SCO1 SCO1, cytochrome c oxidase assembly protein, Canis lupus [J9NS66]

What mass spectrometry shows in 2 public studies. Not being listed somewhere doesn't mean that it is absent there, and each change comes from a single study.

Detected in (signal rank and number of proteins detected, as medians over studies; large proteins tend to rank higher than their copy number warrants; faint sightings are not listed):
- endothelial colony-forming cells; #4700 of 7200 (1 study)

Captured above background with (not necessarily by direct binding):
- claudin 14 pull-down vs GFP alone — anti-GFP pull-downs from MDCK-C7 cells expressing tagged human claudins or GFP — quantified only in Claudin 14 (n=4)
- claudin 15 pull-down vs GFP alone — anti-GFP pull-downs from MDCK-C7 cells expressing tagged human claudins or GFP — quantified only in Claudin 15 (n=4)
- claudin 18.1 pull-down vs GFP alone — anti-GFP pull-downs from MDCK-C7 cells expressing tagged human claudins or GFP — quantified only in Claudin 18.1 (n=4)
- claudin 18.2 pull-down vs GFP alone — anti-GFP pull-downs from MDCK-C7 cells expressing tagged human claudins or GFP — quantified only in Claudin 18.2 (n=4)